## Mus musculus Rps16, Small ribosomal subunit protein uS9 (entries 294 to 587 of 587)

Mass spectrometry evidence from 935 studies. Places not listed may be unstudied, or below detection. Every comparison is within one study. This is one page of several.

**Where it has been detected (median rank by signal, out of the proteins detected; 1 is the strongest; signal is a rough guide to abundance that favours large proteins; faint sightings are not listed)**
- superior mesenteric artery — #530 of 2400 (1 study)
- brain — #760 of 5000 (44 studies, middle half 560 to 1200)
- medial prefrontal cortex — #530 of 2400 (1 study)
- femur — #660 of 3700 (2 studies, 490 to 830)
- subcutaneous adipose tissue — #860 of 6200 (2 studies, 380 to 1300)
- humerus — #170 of 240 (1 study)
- epididymal white adipose tissue — #760 of 4800 (5 studies, 340 to 1500)
- J774A.1 cells (Mus musculus with Mycobacterium smegmatis) — #230 of 430 (1 study)
- heart endothelial cells — #330 of 820 (1 study)
- tear fluid — #420 of 1300 (2 studies, 270 to 560)
- skeletal muscle endothelial cells — #330 of 810 (1 study)
- cortical neurons (Mus musculus with West Nile virus) — #800 of 4800 (1 study)
- suprachiasmatic nucleus — #450 of 1500 (1 study)
- spinal cord — #670 of 3300 (5 studies, 180 to 870)
- heart infarct border zone — #640 of 2900 (1 study)
- cortical thymic epithelial cells — #640 of 2900 (1 study)
- visceral adipose tissue — #950 of 6300 (2 studies, 360 to 1600)
- 4-cell embryo — #500 of 1700 (4 studies, 380 to 980)
- striatum — #840 of 4700 (11 studies, middle half 720 to 1400)
- hippocampus — #800 of 4200 (44 studies, middle half 500 to 1100)
- quadriceps muscle — #690 of 3100 (3 studies, 390 to 2100)
- cerebral cortex — #830 of 4400 (16 studies, middle half 580 to 1400)
- lacrimal gland — #480 of 1500 (1 study)
- frontal cortex — #820 of 4200 (3 studies, 700 to 880)
- circle of Willis — #800 of 4000 (1 study)
- cortex — #820 of 4200 (3 studies, 580 to 3200)
- liver sinusoidal endothelial cells — #1000 of 6500 (1 study)
- mixed forebrain culture — #740 of 3300 (1 study)
- cortico-hippocampal neurons — #810 of 3800 (1 study)
- olfactory bulb — #800 of 3600 (3 studies, 680 to 1100)
- corpus callosum — #950 of 5100 (2 studies, 580 to 1300)
- PMJ2-R cells — #260 of 370 (1 study)
- intestinal dendritic cells — #320 of 580 (1 study)
- lens fiber cells — #650 of 2300 (1 study)
- motor cortex — #620 of 2100 (1 study)
- blood plasma — #570 of 1700 (2 studies, 560 to 580)
- MC3T3 cells — #300 of 480 (1 study)
- cerebral microvessels — #670 of 2300 (1 study)
- ventral tegmental area — #820 of 3200 (1 study)
- 1-cell embryo — #650 of 2000 (2 studies, 280 to 1000)
- lung fibroblasts — #1200 of 7100 (1 study)
- prefrontal cortex — #1100 of 5600 (4 studies, 780 to 2300)
- synovial fluid — #660 of 2000 (1 study)
- sperm — #980 of 4200 (3 studies, 640 to 1400)
- KP-1 cells — #920 of 3600 (1 study)
- peripheral nerve — #830 of 2900 (1 study)
- cochlea — #550 of 1300 (1 study)
- liver endothelial cells — #990 of 4100 (1 study)
- hypothalamus — #980 of 3900 (9 studies, middle half 810 to 1100)
- gonadal white adipose tissue — #520 of 1000 (1 study)
- forebrain — #1100 of 4700 (2 studies, 910 to 1300)
- spleen T cells — #960 of 3300 (1 study)
- KPK cells — #1000 of 3700 (1 study)
- urine — #760 of 2000 (1 study)
- ML-1 cells — #1600 of 7100 (1 study)
- small mesenteric artery — #620 of 1100 (1 study)
- trachea — #690 of 1300 (1 study)
- hepatocellular carcinoma tumor — #650 of 1100 (1 study)
- dentate gyrus — #1200 of 3800 (2 studies, 580 to 1800)
- 2-cell embryo — #850 of 1800 (2 studies, 460 to 1200)
- rectus femoris muscle — #1000 of 2700 (1 study)
- full-grown oocytes — #1200 of 3200 (2 studies, 970 to 1300)
- mini-oocytes — #1700 of 6000 (1 study)
- nucleus accumbens — #880 of 1700 (4 studies, 690 to 990)
- diaphragm — #1700 of 6100 (1 study)
- ascites — #850 of 1500 (2 studies, 700 to 1000)
- cone photoreceptors — #770 of 1100 (1 study)
- medial forebrain bundle — #990 of 1500 (1 study)
- cerebrospinal fluid — #1300 of 2500 (2 studies, 1100 to 1500)
- ventral mesencephalon — #1000 of 1500 (1 study)
- oocytes and preimplantation embryos — #1500 of 2600 (1 study)

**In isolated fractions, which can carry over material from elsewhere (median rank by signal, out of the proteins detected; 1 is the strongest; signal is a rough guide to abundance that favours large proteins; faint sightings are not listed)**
- neocortex, polysomes — #7 of 2000 (1 study)
- neocortex, 80S ribosomes — #10 of 2200 (1 study)
- C2C12 cells, cytoplasm — #25 of 6900 (1 study)
- cortical neurons, membranes — #20 of 1900 (1 study)
- GT1-7 cells, mitochondria — #32 of 3400 (1 study)
- stem cells, chromatin — #40 of 4300 (1 study)
- mesothelial cells, cytosol — #43 of 4200 (1 study)
- GT1-7 cells, light organelle pellet — #45 of 3500 (1 study)
- MC3T3-E1 cells, matrix vesicles — #31 of 1600 (1 study)
- small intestinal epithelial cells, cytosol — #54 of 4900 (1 study)
- bone marrow, cytoplasm — #85 of 7300 (1 study)
- frontal cortex, synaptosomes — #64 of 3000 (1 study)
- Neuro-2a cells, soluble fraction — #42 of 1300 (1 study)
- embryonic tissues, ribosomes — #29 of 570 (1 study)
- hepatic stellate cells, cytosol — #69 of 3100 (1 study)
- C2C12 cells, nucleus — #97 of 5800 (1 study)
- J774 macrophages, light membranes — #71 of 3100 (1 study)
- small intestinal epithelial cells, membranes — #100 of 6400 (1 study)
- brain, ribosomes — #24 of 340 (1 study)
- kidney, ribosomes — #26 of 310 (1 study)
- testis, 80S ribosomes — #56 of 1400 (1 study)
- liver, ribosomes — #25 of 280 (1 study)
- liver, post-nuclear supernatant — #94 of 3800 (1 study)
- mesothelial cells, membranes — #120 of 6000 (1 study)
- embryonic stem cells, ribosome-associated proteins — #44 of 730 (1 study)
- brain microvessels, microvascular fragments — #160 of 9100 (1 study)
- cancer-associated fibroblasts, culture medium — #110 of 3400 (1 study)
- embryonic stem cells, cytosol — #110 of 3300 (1 study)
- embryonic stem cells, ribosome pellet — #51 of 730 (1 study)
- pancreas, extracellular matrix-enriched fraction — #66 of 1200 (1 study)
- embryonic stem cells, mitotic chromosomes — #110 of 3100 (1 study)
- pluripotent stem cells, chromatin — #160 of 5600 (1 study)
- 4T1 cells, small extracellular vesicles — #120 of 3300 (2 studies, 85 to 160)
- thymus, ribosomes — #33 of 230 (1 study)
- Engelbreth-Holm-Swarm sarcoma, extracellular matrix — #92 of 1600 (1 study)
- embryonic stem cells, acid-extracted histones — #79 of 1200 (1 study)
- cerebral cortex, cytosol — #210 of 8200 (1 study)
- Matrigel, extracellular matrix — #53 of 460 (1 study)
- iKras PDAC cells, OOPS organic phase — #140 of 2600 (1 study)
- hepatic stellate cells, membranes — #180 of 3900 (1 study)
- macrophages, ribosomes — #110 of 1400 (1 study)
- forebrain, ribosome-enriched fraction — #61 of 400 (1 study)
- liver, nuclear extract — #260 of 6500 (1 study)
- hippocampus, cytosol — #280 of 7800 (1 study)
- splenic dendritic cells, intracellular compartment — #120 of 1500 (1 study)
- adipocytes, extracellular vesicles — #140 of 1800 (1 study)
- brain endothelial cells, culture medium — #150 of 2000 (1 study)
- heart, decellularized extracellular matrix — #170 of 2600 (1 study)
- brain, extracellular vesicles — #170 of 2300 (2 studies, 49 to 290)
- dental epithelium, nucleus — #160 of 2000 (1 study)
- C2C12 cells, extracellular vesicles — #83 of 540 (1 study)
- pancreas, soluble fraction — #230 of 4000 (1 study)
- induced regulatory T cells, cell surface — #180 of 2400 (1 study)
- brain, pericentric heterochromatin — #200 of 2800 (1 study)
- brain, nucleus — #210 of 3100 (1 study)
- B16-F10 cells, protein aggregates — #140 of 1400 (1 study)
- leptotene/zygotene spermatocytes, chromatin — #160 of 1700 (1 study)
- C2C12 myotubes, culture medium — #140 of 1200 (1 study)
- pachytene/diplotene/diakinesis spermatocytes, chromatin — #190 of 2000 (1 study)
- RAW264.7 cells, culture medium — #110 of 680 (1 study)
- liver, nucleus — #220 of 2800 (1 study)
- embryonic stem cells, chromatin — #250 of 3500 (4 studies, 120 to 490)
- liver, extracellular matrix — #230 of 2800 (1 study)
- cortical neuron soma, soma — #330 of 5800 (1 study)
- embryonic stem cells, nucleus — #280 of 4200 (3 studies, 190 to 750)
- inferior colliculus, synaptosome-enriched P2 fraction — #310 of 4700 (1 study)
- liver, membranes — #260 of 3500 (1 study)
- retina photoreceptor segments, photoreceptor segments — #250 of 3000 (1 study)
- liver, cytoplasm — #370 of 6600 (1 study)
- AML12 cells, extracellular vesicles — #70 of 240 (1 study)
- heart left ventricle, soluble fraction — #280 of 3800 (1 study)
- liver, mitochondria — #220 of 2200 (3 studies, 88 to 580)
- tail tendon, soluble fraction — #240 of 2600 (1 study)
- embryonic fibroblasts, chromatin gradient fraction 3 — #150 of 990 (1 study)
- brain endothelial cells, extracellular vesicles — #350 of 4900 (1 study)
- hippocampus, synaptosomes — #390 of 5600 (2 studies, 220 to 560)
- 4T1 cells, extracellular vesicles — #170 of 1100 (1 study)
- RAW264.7 osteoclast-like cells, extracellular vesicles — #130 of 610 (1 study)
- lung, nuclear extract — #470 of 7400 (1 study)
- brown adipocytes, mitochondria — #320 of 3200 (1 study)
- skeletal muscle, insoluble fraction — #250 of 1800 (1 study)
- liver, extracellular vesicles — #220 of 1400 (1 study)
- iKras PDAC cells, RNA-bound proteins (OOPS interface) — #280 of 2200 (1 study)
- MIN6 cells, extracellular vesicles — #200 of 1100 (1 study)
- hepatocytes, culture medium — #230 of 1400 (1 study)
- liver, pericentric heterochromatin — #290 of 2100 (1 study)
- embryonic fibroblasts, cytoplasm — #280 of 2000 (1 study)
- 9091 pancreatic cancer cells, culture medium — #340 of 2700 (1 study)
- epiblast stem cells, chromatin — #410 of 4000 (1 study)
- bone marrow, membranes — #600 of 8500 (1 study)
- embryonic fibroblasts, membranes — #400 of 3700 (1 study)
- B16-F10 cells, extracellular vesicles — #250 of 1400 (2 studies, 160 to 340)
- bone marrow neutrophils, neutrophil extracellular traps — #460 of 4600 (1 study)
- K7M2 cells, extracellular vesicles — #180 of 700 (1 study)
- cerebral cortex, synaptosomes — #610 of 8100 (1 study)
- dermal microvascular endothelial cells, extracellular vesicles — #400 of 3300 (1 study)
- T-cell blasts, exosomes — #380 of 3100 (1 study)
- SCLC cells, extracellular vesicles — #330 of 2300 (1 study)
- tail tendon, high salt/SDS extract — #230 of 1100 (1 study)
- RAW264.7 cells, phagosomes — #380 of 2800 (1 study)
- 8661 pancreatic cancer cells, culture medium — #360 of 2600 (1 study)
- E0771 LM2 cells, plasma membrane — #420 of 3300 (1 study)
- retina, membranes — #380 of 2600 (2 studies, 250 to 500)
- bone marrow neutrophils, neutrophil extracellular traps (Mus musculus with SFTS virus) — #480 of 4200 (1 study)
- intestinal organoids, mitochondria — #380 of 2700 (1 study)
- cytotoxic T cells, extracellular vesicles — #290 of 1500 (1 study)
- cortical cultures, culture medium — #370 of 2500 (1 study)
- kidney, nuclear extract — #640 of 7200 (1 study)
- brown adipose tissue, mitochondria — #500 of 4300 (1 study)
- bone marrow c-Kit+ cells, culture medium — #250 of 1000 (1 study)
- cultured cancer cell lines, extracellular vesicles — #290 of 1400 (1 study)
- cytotoxic T cells, culture medium — #250 of 1000 (1 study)
- bone marrow-derived macrophages, culture medium — #280 of 1200 (1 study)
- RAW264.7 cells, exosomes — #230 of 790 (1 study)
- T-cell blasts, T-cell immunological synaptosomes — #480 of 3300 (1 study)
- embryonic fibroblasts, chromatin gradient fraction 2 — #360 of 1900 (1 study)
- cortical cultures, culture medium (Mus musculus with Human alphaherpesvirus 1) — #450 of 2600 (1 study)
- striatum, synaptic membranes — #480 of 3000 (1 study)
- primary hepatocytes, insoluble fraction — #430 of 2200 (1 study)
- fibroblasts, culture medium — #400 of 1900 (2 studies, 230 to 570)
- TKE2 cells, extracellular vesicles — #340 of 1200 (1 study)
- spinal cord, insoluble fraction — #620 of 3800 (1 study)
- embryonic stem cells, nuclear extract — #580 of 3200 (2 studies, 400 to 760)
- hippocampus, P2 membrane fraction — #550 of 2900 (1 study)
- MC38 cells, culture medium — #430 of 1800 (1 study)
- bone marrow-derived dendritic cells, phagosomes — #490 of 2300 (1 study)
- splenic dendritic cells, plasma membrane — #390 of 1400 (1 study)
- retina outer nuclear layer, outer nuclear layer — #600 of 3200 (1 study)
- forebrain excitatory neurons, nucleus — #490 of 2100 (1 study)
- cerebral cortex, synaptic fraction — #440 of 1700 (1 study)
- hippocampus, autophagic vesicles — #480 of 1800 (1 study)
- early differentiated embryonic stem cells, chromatin — #720 of 4200 (1 study)
- hippocampus, soluble fraction — #440 of 1500 (1 study)
- brain and spinal cord, myelin — #780 of 4400 (1 study)
- astrocytes, culture medium — #710 of 3400 (1 study)
- primary myoblasts, cytoplasm — #770 of 3800 (1 study)
- lung, extracellular vesicles — #760 of 3600 (1 study)
- kidney, extracted fraction — #610 of 2300 (1 study)
- skeletal muscle, soluble fraction — #770 of 3100 (1 study)
- heart, mitochondria — #800 of 3000 (1 study)
- heart, membranes — #900 of 3800 (2 studies, 500 to 1300)
- gonadal white adipocytes, culture medium — #1300 of 6900 (1 study)
- hippocampus, synaptic membranes — #860 of 2900 (1 study)
- gastrocnemius muscle, soluble fraction — #1200 of 4300 (1 study)
- striatum, synaptosomes — #1800 of 7800 (1 study)

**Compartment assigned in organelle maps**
- ribosome — kidney, liver, tibialis anterior muscle

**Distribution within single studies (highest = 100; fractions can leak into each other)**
- blastocyst 100, morula 48, germinal vesicle oocytes 17, metaphase II oocytes 16, down to 2-cell embryo 7
- liver 100, kidney 55, brain 32
- thymus 100, spleen 67, lung 27, kidney 11
- blastocyst 100, morula 60, 8-cell embryo 36, MII oocytes 22, down to late 2-cell embryo 14
- liver 100, kidney 52, brain 34
- bone marrow 100, spleen 92, stomach 75, liver 72, down to lung 17
- dorsal root ganglion 100, paw skin 91, dorsal spinal cord 26, sciatic nerve 20
- fractions of neural stem cells: cytosol 100, whole 60, nucleus 32
- fractions of 4T1 cells: 2800 g pellet 100, small extracellular vesicles 61, large extracellular vesicles 53, blebbisomes 18, down to motile vesicles 2

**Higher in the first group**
- mouse oocytes and preimplantation embryos | 8-cell embryo vs 4-cell embryo | 2.1x (n=3)
- aorta segments of adult male Apoe-/- mice | angiotensin II infusion vs saline | 2.1x (n=48)
- aorta segments of adult male Ldlr-/- mice | angiotensin II infusion vs saline | 2.9x (n=48)
- aorta of Ldlr-deficient mice | high-fat diet vs regular chow diet, 6 months | 1.5x (n=4)
- primary B cells from mouse lymph nodes, activated in culture | LPS + IL-4 stimulation vs naive | 1.7x (n=3)
- primary B cells from mouse lymph nodes | activated vs naive | 3.1x (n=3)
- CD19+ B cells sorted from lymph nodes of adult C57BL/6 mice | LPS and IL-4 (24 h) vs naive | 2.4x (n=3)
- B cells purified from lymph nodes of adult C57BL/6 mice | anti-CD40 (40 h) vs naive | 1.7x (n=3)
- B cells purified from lymph nodes of adult C57BL/6 mice | anti-CD40 + IL-4 (40 h) vs naive | 2.1x (n=3)
- B cells purified from lymph nodes of adult C57BL/6 mice | anti-IgM (40 h) vs naive | 2.5x (n=3)
- B cells purified from lymph nodes of adult C57BL/6 mice | anti-IgM + anti-CD40 (40 h) vs naive | 2.7x (n=3); this study has 2 more such comparisons
- blastocysts from C57BL/6J female x PWK/PhJ male mice, cultured in vitro from 8-cell embryos vs full-grown oocytes of C57BL/6J female mice | blastocyst vs full-grown oocyte | 3.8x (n=2)
- brain of adult male C57BL/6 mice | repetitive mild closed head injury with vehicle vs naive uninjured | 1.6x (n=4)
- CD8+ T cells from wild-type mice | CD3/CD28 stimulation for 48 h vs not stimulated, Foxk1 knockout | 2x (n=4)
- ribosome-associated proteins enriched by RAPIDASH from mouse E14 embryonic stem cells vs ribosome-containing sucrose cushion pellet from mouse E14 embryonic stem cells | RAPIDASH eluate vs sucrose cushion pellet | 1.3x (n=3)
- epididymal visceral white adipose tissue of mice | 4 weeks high-fat diet then 4 weeks chow vs 8 weeks regular chow | 1.6x (n=5)
- medium conditioned for 24 h by gonadal white adipose tissue adipocytes from high-fat-diet-fed mice | medium from Atg7 knockout adipocytes vs medium from wild type adipocytes, both on high-fat diet | 1.8x (n=4)
- intestinal epithelial cells isolated from the colon of mice | wild-type Citrobacter rodentium infection vs uninfected | 1.4x (n=2)
- extracellular vesicles from J774 mouse macrophage cultures | Coxiella burnetii infection vs uninfected | 1.8x
- cultured primary mouse mast cells | IgE and IL-33 vs untreated | 1.7x (n=4)
- cultured primary mouse mast cells | IgE, IL-4 and IL-33 vs untreated | 1.6x (n=4)
- mouse oocytes and pre-implantation embryos, zona pellucida removed | morula vs 8-cell embryo | 3.5x (n=2)
- mouse oocytes and preimplantation embryos | morula vs 8-cell embryo | 1.6x (n=3)
- naive CD4+ T cells purified from spleens of mice | 24 h activation with anti-CD3/CD28 vs resting, young mice | 2x (n=3)
- mouse NIH/3T3 fibroblasts | cycloheximide vs control | 2x (n=4)
- flow-sorted splenic CD4+ T cells from Plasmodium chabaudi-infected mice at day 6 of infection | activated (CD11a-positive) vs control (CD11a-negative) CD4+ T cells, in P2rx7 knockout mice | 1.6x (n=3)
- striatum of mice | R6/2 vs non-carrier, both with astrocyte-targeted ZFP | 1.6x (n=3)

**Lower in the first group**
- secreted proteins in concentrated culture supernatant of mouse 9091 pancreatic cancer cells | trametinib plus nintedanib (3 days) vs untreated | 1.7x (n=3)
- secreted proteins in concentrated culture supernatant of mouse 9091 pancreatic cancer cells | trametinib plus nintedanib (7 days) vs untreated | 2.1x (n=3)
- splenic follicular B cells from mice, sorted and activated in culture with anti-IgM and IL-4 for 24 h | Myc knockout vs control | 2x (n=3)
- membrane fraction of bone marrow cells from INR leukemic mice cultured ex vivo | methyl beta-cyclodextrin (6 h) vs vehicle | 1.6x (n=3)
- brain of C57BL/6J mice | 4 weeks vs 1 week of age | 1.7x (n=9)
- brown adipose tissue of mice | 12 weeks high-fat diet vs chow diet, in wild type | 1.5x (n=4)
- cultured mouse cells with mutant ZNG1 vs cultured mouse cells with wild-type ZNG1 | ZNG1 mutant vs wild type, both with Beng50 | 1.7x (n=4)
- chromatin purified by SPACE from 46C mouse embryonic stem cells | 2i + LIF medium vs serum + LIF medium | 1.5x (n=2)
- liver of adult C57BL/6 mice | NRF1 knockout vs control | 1.7x (n=12)
- matrix vesicles isolated from extracellular matrix of MC3T3-E1 mouse osteoblast cultures | day 21 vs day 7 of osteogenic differentiation | 2.2x (n=3)
- SILAC heavy-labelled mouse MIN6 insulinoma cells | lean-mouse adipocyte EVs (SEC) vs vehicle | 1.8x (n=4)
- SILAC heavy-labelled mouse MIN6 insulinoma cells | lean-mouse adipocyte EVs (ultracentrifugation) vs vehicle | 1.8x (n=4)
- SILAC heavy-labelled mouse MIN6 insulinoma cells | obese-mouse adipocyte EVs (ultracentrifugation) vs vehicle | 1.8x (n=4)
- sciatic nerve of C57BL/6J mice | 14-week-old vs 4-week-old females | 1.5x (n=3)
- back skin of mice | old vs young | 1.6x (n=4)

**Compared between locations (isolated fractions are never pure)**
- extracellular vesicles from mouse 4T1 breast cancer cells | MoVes vs small EVs | 32x lower (n=3)
- extracellular vesicles from mouse 4T1 breast cancer cells | MoVes vs large EVs | 37x lower (n=3)
- Mus musculus | brain capillary fraction vs whole brain lysate | 1.8x higher (n=4)
- Mus musculus | isolated brain endothelial cells vs full brain tissue | 2x higher (n=4)
- Mus musculus synaptic membranes | cerebellum vs hippocampus, males | 1.6x lower (n=4)
- Mus musculus | GFP-positive interneurons vs GFP-negative cells, both from sham mice | 2.3x higher (n=6)
- Mus musculus | dorsal spinal cord vs dorsal root ganglia | 3.8x lower (n=6)
- laser-capture microdissected regions of mouse small intestine | crypt region (Paneth cell-enriched) vs smooth muscle | 1.6x higher (n=3)
- Mus musculus | villi vs crypts, both pair-fed | 1.7x lower (n=7)
- Mus musculus | kidney vs brain | 1.7x higher (n=2)
- Mus musculus | kidney vs brain | 1.5x higher (n=2)
- Mus musculus nuclear extract | kidney vs liver, ZT4 | 2.4x lower (n=3)
- Mus musculus nuclear extract | kidney vs liver, ZT7 | 4x lower (n=3)
- Mus musculus | liver vs kidney | 1.4x higher (n=4)
- Mus musculus | liver vs brain | 3.1x higher (n=2)
- Mus musculus | liver vs brain | 2.9x higher (n=2)
- Mus musculus | lung vs kidney | 2.1x higher (n=3)
- Mus musculus membranes | lung vs liver | 1.5x lower (n=3)
- Mus musculus nuclear extract | lung vs liver, ZT7 | 5.3x lower (n=3)
- mouse neural stem cells | nucleus vs whole cell input | 1.9x lower (n=4)
- mouse neural stem cells | nucleus vs cytosol | 3.1x lower (n=4)
- Mus musculus | sorted mast cells vs total peritoneal exudate cells | 1.6x lower (n=6)
- Mus musculus | preCFU-E vs preMegE, both wild type | 1.9x higher (n=3)
- Mus musculus | outer nuclear layer vs photoreceptor segments, in control mice | 3.1x lower (n=6)
- Mus musculus T-cell blasts | TIS vs parental cell lysate | 3.2x lower (n=3)
- Mus musculus T-cell blasts | TIS vs parental cell lysate | 2x lower (n=3)